**Chlorocebus sabaeus CIP2A, Cell proliferation regulating inhibitor of protein phosphatase 2A**

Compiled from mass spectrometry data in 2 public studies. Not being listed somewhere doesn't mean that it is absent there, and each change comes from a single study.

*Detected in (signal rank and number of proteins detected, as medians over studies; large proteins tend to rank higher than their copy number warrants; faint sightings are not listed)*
  Vero E6 cells | #2000 of 6100 (1 study)
  COS-7 cells | #2300 of 7900 (1 study)
  Vero E6 cells (Chlorocebus sabaeus with Severe acute respiratory syndrome coronavirus 2) | #2100 of 6100 (1 study)